Title: Lphn2 – Latrophilin-2 in Mus musculus [A0A0G2JFV3]

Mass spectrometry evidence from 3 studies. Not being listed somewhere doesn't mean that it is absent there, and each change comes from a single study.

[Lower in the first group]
- Ndufs4 knockout vs non-targeting control — allograft tumors of mouse melanoma cells grown in C57BL/6 mice — 1.4-fold (n=4)

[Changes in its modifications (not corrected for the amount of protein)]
- S1256 phosphorylation (A0A0G2JFV3): etoposide (0.5 µM, 4 h) vs untreated — mouse embryonic stem cells grown in SILAC medium — 2.1-fold higher (n=2)
- S1291 phosphorylation (A0A0G2JFV3): etoposide (0.5 µM, 4 h) vs untreated — mouse embryonic stem cells grown in SILAC medium — 1.6-fold higher (n=2)
- S1385 phosphorylation (A0A0G2JG66): 72 h of epiblast-like cell induction vs untreated — mouse embryonic stem cells (E14TG2a) differentiated towards epiblast-like cells — quantified only in 72 h (n=4)
- S1406 phosphorylation (A0A0G2JG66): 72 h of epiblast-like cell induction vs untreated — mouse embryonic stem cells (E14TG2a) differentiated towards epiblast-like cells — quantified only in 72 h (n=4)